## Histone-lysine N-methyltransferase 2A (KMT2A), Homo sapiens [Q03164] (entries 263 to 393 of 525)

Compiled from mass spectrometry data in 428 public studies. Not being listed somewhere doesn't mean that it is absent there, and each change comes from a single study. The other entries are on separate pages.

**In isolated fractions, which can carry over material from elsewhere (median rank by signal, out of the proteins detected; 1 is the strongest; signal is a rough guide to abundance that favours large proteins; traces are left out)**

  HEK293 cells, polysome fractions 11-20 — #480 of 2300 (1 study)
  HEK293 cells, Sarkosyl-soluble fraction — #820 of 3300 (1 study)
  HCT116 cells, nucleus — #920 of 3500 (1 study)
  HEK293F cells, nucleus — #1300 of 5100 (1 study)
  HEK293T cells, microsomes — #1600 of 6400 (1 study)
  fibroblasts, organelles — #2000 of 6700 (1 study)

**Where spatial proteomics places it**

  nucleus — NCI-H1568 cells, NCI-H1975 cells, NCI-H2009 cells, NCI-H727 cells, HEK293 cells, iNeurons
  nucleus, including nucleolus — HCC827 cells, MCF7 cells, NCI-H322 cells, U251 cells

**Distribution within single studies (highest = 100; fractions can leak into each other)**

  HT-29 cells 100, induced pluripotent stem cells 65, RKO cells 22
  KG-1a cells 100, ME-1 cells 40, RS4;11 cells 37, HEL92.1.7 cells 33, down to MM1 cells 6
  RPMI-8402 cells 100, MOLT-13 cells 77, HPB-ALL cells 67, P12-ICHIKAWA cells 64, down to Kasumi-10 cells 32
  SU.86.86 cells 100, KYSE-270 cells 74, COR-L24 cells 61, TT cells 45
  induced pluripotent stem cells 100, iPSC-derived endothelial cells 18, HUVEC 17
  PANC-1 cells 100, AsPC-1 cells 42, MIA PaCa-2 cells 25, Panc 10.05 cells 23, down to SW1990 cells 10
  fractions of HEK293T cells: microsomes 100, whole 63, REEP5-positive ER membrane vesicles 56

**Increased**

  human A549 cells; NS1 G184R vs NS1 G184 virus (dsRNA-binding mutant, F103/M106 background): quantified only in dsRBD mutant FM G184R (n=6)
  primary human brain astrocytes cultured from healthy cortical tissue; HIV-1 and SARS-CoV-2 co-infection vs mock: 1.5-fold (n=3)
  human HEK293T cells; cPDS vs untreated: 1.7-fold (n=5)
  human HT-29 colorectal adenocarcinoma cells; 25 µM mitragynine (24 h) vs DMSO vehicle: 1.8-fold (n=5)
  human HT-29 colorectal adenocarcinoma cells; 50 µM mitragynine (24 h) vs DMSO vehicle: 2.7-fold (n=5)
  human induced pluripotent stem cells 201B7 vs human dermal fibroblasts HDF1388 in culture; iPSC 201B7 vs parental dermal fibroblasts: 1.8-fold (n=3)
  human induced pluripotent stem cells differentiated into keratinocytes in culture; passage 0 vs day 17 of differentiation: 1.9-fold (n=5)
  human KOLF2.1J iPSCs differentiated into neurons in culture; day 10 of neuronal differentiation vs undifferentiated iPSCs: 1.6-fold (n=5)
  human KOLF2.1J iPSCs differentiated into neurons in culture; day 14 of neuronal differentiation vs undifferentiated iPSCs: 1.6-fold (n=5)
  human KOLF2.1J iPSCs differentiated into neurons in culture; day 21 of neuronal differentiation vs undifferentiated iPSCs: 1.7-fold (n=5)
  human KOLF2.1J iPSCs differentiated into neurons in culture; day 28 of neuronal differentiation vs undifferentiated iPSCs: 1.7-fold (n=5)
  human NGN3-inducible iPSC-derived neurons (NGN3m line) differentiated in culture; day 5 vs day 0 of doxycycline-induced NGN3 differentiation: 1.7-fold (n=3)
  human NGN3-inducible iPSC-derived neurons (NGN3m line) differentiated in culture; day 5 vs day 3 of doxycycline-induced NGN3 differentiation: 2.2-fold (n=3)
  human Ff-I01 iPSCs differentiated into hepatocyte-like cells in 2D culture; day 7 of differentiation vs day 0 iPSCs: 1.6-fold (n=3)
  human K029A melanoma cells; chronic BRAF-inhibitor resistant vs parental, both DMSO-treated: 1.6-fold (n=3)
  early-stage non-small cell lung cancer tumours; large cell neuroendocrine carcinoma vs adenocarcinoma: 1.7-fold (n=10)
  human MDA-MB-231 breast cancer cells vs human MCF-10A breast epithelial cells; MDA-MB-231 triple-negative breast cancer cells vs non-tumorigenic MCF-10A cells: 2.5-fold (n=9)
  human MDA-MB-231BR breast cancer cells; Plasmax vs DMEM culture medium: quantified only in Plasmax (n=3)
  human MDA-MB-435 cells; CPYPP (10 µM, 24 h) vs untreated: 1.5-fold (n=2)
  human induced pluripotent stem cell-derived retinal pigment epithelium monolayers; 48 h after enzymatic dissociation vs undissociated monolayer: 1.3-fold (n=3)

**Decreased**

  human 1BR3-hTERT immortalized fibroblasts; 6 Gy irradiation (48 h) vs untreated, in PBRM1 knockout cells: 1.4-fold (n=2)
  human 22Rv1 prostate cancer cells; PeS-9 (4 µM, 48 h) vs DMSO vehicle: 2.4-fold (n=3)
  human A549 lung adenocarcinoma cells; bleomycin (60 ug/mL, 72 h) vs DMSO control: 1.8-fold (n=5)
  primary B cells isolated from human peripheral blood and cultured; EBV infection (2 days) vs uninfected: 1.4-fold (n=3)
  primary B cells isolated from human peripheral blood and cultured; EBV infection (4 days) vs uninfected: 1.8-fold (n=3)
  primary B cells isolated from human peripheral blood and cultured; EBV infection (7 days) vs uninfected: 1.9-fold (n=3)
  primary B cells isolated from human peripheral blood and cultured; EBV infection (14 days) vs uninfected: 2-fold (n=3)
  primary B cells isolated from human peripheral blood and cultured; EBV infection (28 days) vs uninfected: 2.1-fold (n=3)
  10-week cortical organoids differentiated from human induced pluripotent stem cells vs human induced pluripotent stem cells (UCLiOO017-A-1 line); cortical organoids (IDMA medium) vs undifferentiated iPSCs: 5.4-fold (n=3)
  cultured human cancer cells carrying mutant p53 R273H; p53 and p62 double knockdown vs control shRNA: 1.7-fold (n=2)
  embryoid bodies differentiated from human HS980 embryonic stem cells vs human HS980 embryonic stem cells; embryoid body differentiation vs undifferentiated stem cells: 1.4-fold (n=3)
  human GSC456 glioblastoma stem cells; YRDC knockdown vs control knockdown, both in high threonine medium: 1.4-fold (n=4)
  human HCT116 cells with auxin-inducible degron-tagged UPF1; auxin-induced UPF1 depletion (24 h) vs DMSO: 1.5-fold (n=4)
  CD34-positive hematopoietic stem cells from mobilized peripheral blood of healthy donors, expanded in vitro; 14 days on 3D PDMS scaffolds vs day 0: 1.8-fold (n=4)
  NP-40-insoluble fraction of human IMR90 lung fibroblasts; replicative senescent vs proliferative, both ATP-supplemented: 1.6-fold (n=4)
  proliferative early-passage human IMR90 lung fibroblasts; Inflachromene (5 days) vs untreated: 1.9-fold (n=3)
  H9 human embryonic stem cells differentiating into induced neurons by NGN2 induction; day 2 vs day 0 of neuronal differentiation: 1.4-fold (n=2)
  H9 human embryonic stem cells differentiating into induced neurons by NGN2 induction; day 8 vs day 0 of neuronal differentiation: 1.3-fold (n=2)
  H9 human embryonic stem cells differentiating into induced neurons by NGN2 induction; day 10 vs day 0 of neuronal differentiation: 1.4-fold (n=2)
  human iPSC-derived endothelial cells vs human induced pluripotent stem cells; iPSC-derived endothelial cells (day 21) vs undifferentiated iPSCs: 5-fold (n=3)
  human induced pluripotent stem cells differentiated into keratinocytes in culture; day 17 of differentiation vs day 0: 2.5-fold (n=5)
  human Ff-I01 iPSCs differentiated into hepatocyte-like cells in 2D culture; day 13 of differentiation vs day 0 iPSCs: 1.5-fold (n=3)
  human Ff-I01 iPSCs differentiated into hepatocyte-like cells in 2D culture; day 21 of differentiation vs day 0 iPSCs: 2-fold (n=3)
  human LM3 hepatocellular carcinoma cells; MALAT1 knockdown vs negative control: 2.7-fold (n=3)
  human MCF-7 breast cancer cells FACS-sorted from 3D spheroids; co-culture with neural progenitor cells vs spheroids alone: 1.4-fold (n=4)
  human MCF7 breast cancer cells; STARD7 shRNA knockdown vs control shRNA: 1.9-fold (n=3)
  human MDA-MB-231 breast cancer cells; CD44 siRNA knockdown vs control: 1.4-fold (n=3)
  human MDA-MB-231 breast cancer cells; palbociclib (7 days) vs DMSO, in serum-containing medium: 1.9-fold (n=2)
  human MDA-MB-231 breast cancer cells; palbociclib (7 days) vs DMSO, serum-free medium for the last 24 h: 1.9-fold (n=3)
  human PANC-1 pancreatic cancer cells; RMC-7977 (168 h) vs DMSO: 1.6-fold (n=3)
  human ReNcell neural stem cells differentiated into neurons; day 8 vs day 0 of neuronal induction, 2D culture: 1.6-fold (n=2)
  human ReNcell neural stem cells differentiated into neurons; day 18 vs day 0 of neuronal induction, 2D culture: 2.1-fold (n=2)
  human ReNcell neural stem cells differentiated into neurons; day 8 vs day 0 of neuronal induction, 3D culture: 1.6-fold (n=2)
  human ReNcell neural stem cells differentiated into neurons; day 18 vs day 0 of neuronal induction, 3D culture: 1.9-fold (n=2)
  human SH-SY5Y neuroblastoma cells; FT671 vs DMSO, undifferentiated: 2.3-fold (n=3)
  human SH-SY5Y neuroblastoma cells; retinoic acid then retinoic acid plus TPA in 10% FBS for 6 days vs undifferentiated: 2.5-fold (n=3)
  human SH-SY5Y neuroblastoma cells; retinoic acid then retinoic acid plus TPA in 3% FBS for 6 days vs undifferentiated: 2.2-fold (n=3)
  human SH-SY5Y neuroblastoma cells; differentiation for 10 days vs undifferentiated, wild type: 2-fold (n=3)
  human U1 promonocytic cells latently infected with HIV-1; prostratin vs untreated: 3.7-fold (n=3)
  human U1 promonocytic cells latently infected with HIV-1; DON vs untreated: 1.6-fold (n=3)
  human U1 promonocytic cells latently infected with HIV-1; DON plus prostratin vs untreated: 2.7-fold (n=3)

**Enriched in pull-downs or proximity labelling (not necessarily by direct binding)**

  streptavidin pull-downs of biotinylated proteins from human A549 cells expressing BRD9-TurboID vs streptavidin pull-downs of biotinylated proteins from human A549 cells expressing mCherry-TurboID; BRD9-TurboID vs mCherry-TurboID control: 7.4-fold (n=3)
  anti-HA pull-downs from human cultured cells arrested in mitosis with nocodazole and treated with BI-2536; PLK1-3HA pull-down vs control pull-down: 6.7-fold (n=6)
  anti-FLAG pull-downs from human DU145 cells; SpCas9-Flag pull-down vs negative control pull-down: 3-fold (n=3)
  BioID streptavidin pull-downs of BirA*-GR from human Flp-In T-REx 293 cells vs streptavidin pull-downs of BirA* control from human Flp-In T-REx 293 cells; BirA*-GR pull-down vs BirA* alone, both with dexamethasone: 4.5-fold (n=2)
  streptavidin pull-downs of BioID-labelled proteins from human Flp-In T-REx 293 cells; PIH1D1 BioID vs EGFP BioID, with FBS: 2.5-fold (n=3)
  BioID proximity-labeling pull-downs from human Flp-In T-REx 293 cells; BirA-ADAR1 p110 EAA mutant vs BirA-GFP, untreated: quantified only in p110 EAA untreated (n=3)
  BioID proximity-labeling pull-downs from human Flp-In T-REx 293 cells; BirA-ADAR1 p110 EAA mutant vs BirA-GFP, both interferon alpha 2a treated: quantified only in p110 EAA IFN (n=3)
  streptavidin pull-downs of biotinylated proteins from human HAP1 cells; TurboID-PARP7 pull-down vs parental cells without TurboID: quantified only in TurboID-PARP7 (n=3)
  anti-IGF2BP3 or control IgG immunoprecipitates from human HCT116 cells; anti-IGF2BP3 pull-down vs control IgG, tunicamycin: quantified only in IGF2BP3 tunicamycin (n=3)
  streptavidin pull-downs from human HEK293 cells; EHMT2-BirA*Flag pull-down vs BirA*Flag alone: 6-fold (n=3)
  streptavidin pull-downs from human HEK293 cells; BirA*Flag-tLT330 pull-down vs BirA*Flag alone: 3.8-fold (n=3)
  streptavidin pull-downs from human HEK293 cells; tLT330-BirA*Flag pull-down vs BirA*Flag alone: 6.9-fold (n=3)
  GlcNAz click-chemistry pull-downs from human HEK293T cells; GlcNAz labeling vs no GlcNAz: 6.4-fold (n=3)
  endogenous immunoprecipitations from human HEK293T cells; ASH2L IP vs IgG control IP: quantified only in ASH2L IP (n=3)
  endogenous immunoprecipitations from human HEK293T cells; RBBP5 IP vs IgG control IP: quantified only in RBBP5 IP (n=3)
  streptavidin pull-downs of biotinylated proteins from human HEK293T cells; N-terminal BirA-PAX3-FOXO1 proximity labelling vs BirA alone: 3-fold (n=4)
  streptavidin pull-downs of biotinylated proteins from human HEK293T cells; C-terminal BirA-PAX3-FOXO1 proximity labelling vs BirA alone: 6.2-fold (n=4)
  human 293T cells; organic solvent extraction followed by Ti4+-IMAC capture vs total cell lysate: quantified only in Ti4+-IMAC capture (n=3)
  anti-GFP chromatin pull-downs from human HEK293T cells with doxycycline-induced GFP-tagged protein; ZBTB11-GFP pull-down vs GFP alone: quantified only in ZBTB11-GFP (n=2)
  anti-GFP chromatin pull-downs from human HEK293T cells with doxycycline-induced GFP-tagged protein; ZBTB7A-GFP pull-down vs GFP alone: quantified only in ZBTB7A-GFP (n=2)
  streptavidin pull-downs from human 293T cells expressing TurboID; TurboID-FOXD1 pull-down vs TurboID alone: quantified only in FOXD1 bait (n=3)
  streptavidin pull-downs from human 293T cells expressing TurboID; TurboID-FOXI1 pull-down vs TurboID alone: quantified only in FOXI1 bait (n=3)
  streptavidin pull-downs from human 293T cells expressing TurboID; TurboID-FOXN4 pull-down vs TurboID alone: quantified only in FOXN4 bait (n=3)
  BioID streptavidin pull-downs from human HEK293T cells; TRMT112-BirA* pull-down vs eGFP-BirA*: 3.5-fold (n=5)
  streptavidin pull-downs of biotinylated proteins from human HEK293T cells expressing miniTurbo fusions; ZNF746 miniTurbo pull-down (DMSO) vs NLS-miniTurbo control: 3.1-fold (n=3)
  lysates of interferon-treated, differentiated HBV-replicating HepG2H1.3 cells, pulled down with streptavidin beads; double-stranded DNA oligomer 033 pull-down vs beads only: quantified only in dsDNA 033 (n=4)
  anti-Flag BAR pull-downs from human MCF7-Tet-Off cells with inducible ERα-Flag; ERα-Flag BAR without doxycycline vs with doxycycline (ERα-Flag silenced): 4.3-fold (n=3)
  anti-GFP pull-downs from nuclear extracts of human MOLM13 cells expressing Menin-GFP; Menin-GFP pull-down vs control beads, untreated: quantified only in Menin-GFP (n=2)
  streptavidin pull-downs of biotinylated proteins from human MRC-5/hTERT lung fibroblasts expressing TurboID fusions; IRF9-TurboID vs TurboID-GFP, both with IFN-α2 for 20 min: quantified only in IRF9 20 min (n=3)
  streptavidin pull-downs of biotinylated proteins from human MRC-5/hTERT lung fibroblasts expressing TurboID fusions; IRF9-TurboID vs TurboID-GFP, both with IFN-α2 for 120 min: quantified only in IRF9 120 min (n=3)
  nuclear extract pull-downs from human MV4-11 cells expressing doxycycline-induced Menin-GFP; Menin-GFP pull-down vs control agarose beads, untreated cells: quantified only in Menin-GFP (n=3)
  neutravidin pull-downs of biotinylated proteins from human NB4 cells expressing BirA ligase; C/EBPα p42-BirA vs BirA alone: 6-fold (n=8)
  neutravidin pull-downs of biotinylated proteins from human NB4 cells expressing BirA ligase; C/EBPα p30-BirA vs BirA alone: 3.1-fold (n=4)
  streptavidin pull-downs from human RCC4 clear cell renal carcinoma cells expressing TurboID fusions; HILPDA-TurboID pull-down vs NES-TurboID pull-down: quantified only in HILPDA bait (n=2)
  streptavidin pull-downs of biotinylated proteins from human RPE1 cells stably expressing mCherry-p62; miniTurbo-mCherry-p62 proximity labelling vs mCherry-p62 without miniTurbo: 2.5-fold (n=4)
  streptavidin pull-downs from human U2OS cells expressing myc-BirA* constructs; myc-BirA*-TLE1 proximity labelling vs myc-BirA* alone: 3.7-fold (n=2)
  streptavidin pull-downs from human U2OS cells expressing myc-BirA* constructs; myc-BirA*-TLE3 proximity labelling vs myc-BirA* alone: 6.9-fold (n=2)
  streptavidin pull-downs after antibody-targeted ProtA-Turbo biotinylation in human U937 cells; H3K9me3-targeted ProtA-Turbo vs IgG-targeted control: 3.8-fold (n=3)
  RIME chromatin pull-downs from human VCaP cells; SUMO2/3 pull-down vs IgG control pull-down, vehicle-treated: quantified only in SUMO DMSO vehicle (n=3)

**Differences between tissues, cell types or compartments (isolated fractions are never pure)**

  Homo sapiens CD4+ T cells; nucleus vs cytosol, resting cells: 8.1-fold higher (n=3)
  Homo sapiens cultured cells; nucleus vs cytoplasm in mock-infected cells: 150-fold higher (n=4)
  Homo sapiens foreskin fibroblasts; nuclear vs cytoplasmic fraction, mock-infected: quantified only in Nucleus mock (n=3)
  Homo sapiens HEK293F cells; nuclear fraction vs cytoplasmic fraction: quantified only in nucleus input (n=4)
  human HEK293T cells expressing cleavable epitope-tagged REEP5; microsomes vs cell lysate: 1.5-fold higher (n=3)
  Homo sapiens; HepG2 cells vs PH5CH hepatocytes: 1.5-fold lower (n=3)
  Homo sapiens; HT-29 cells vs iPSCs: 1.6-fold higher (n=3)
  Homo sapiens; HUVECs vs iPSCs: 4.8-fold lower (n=3)
  Homo sapiens; RKO cells vs iPSCs: 3-fold lower (n=3)

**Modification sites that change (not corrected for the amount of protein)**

  K2754 acetylation (Q03164): human HAP1 cells; MS-275 (3 µM, 24 h) vs untreated: 1.4-fold lower (n=3)
  K2769 acetylation (Q03164): human HAP1 cells; MS-275 (3 µM, 24 h) vs untreated: 1.4-fold lower (n=3)
  K2818 acetylation (Q03164): human HAP1 cells; MS-275 (3 µM, 24 h) vs untreated: 1.6-fold lower (n=3)
  K2958 acetylation (Q03164): human HAP1 cells; MS-275 (3 µM, 24 h) vs untreated: 1.7-fold lower (n=3)
  K365 acetylation (Q03164): human JJN3 multiple myeloma cells; KANSL2 knockout vs wild type: 1.3-fold higher (n=4)
  K928 acetylation (Q03164): human JJN3 multiple myeloma cells; KANSL2 knockout vs wild type: 1.5-fold higher (n=4)
  S1025 phosphorylation (Q03164): human PANC-1 pancreatic carcinoma cells; vvDD-IL2 vaccinia virus infection vs mock: 2.2-fold lower (n=4)